# eelo-2 (Peptidase M3A/M3B catalytic domain-containing protein) in Caenorhabditis elegans

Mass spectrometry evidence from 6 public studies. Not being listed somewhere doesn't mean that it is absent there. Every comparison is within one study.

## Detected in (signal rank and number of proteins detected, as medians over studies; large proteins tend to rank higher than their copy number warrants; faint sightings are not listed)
whole animal; no. 730 of 4700 (2 studies, 710 to 750)
whole organism; no. 1700 of 5100 (3 studies, 1600 to 1800)

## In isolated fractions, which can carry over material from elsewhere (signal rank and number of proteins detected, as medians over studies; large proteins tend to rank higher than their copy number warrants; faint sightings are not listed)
whole animal, polysomes; no. 670 of 2900 (1 study)
whole animal, insoluble fraction; no. 850 of 3900 (1 study)

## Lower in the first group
day 6 vs day 0, wild type, in insoluble protein aggregates from Caenorhabditis elegans: 2.1x (n=3)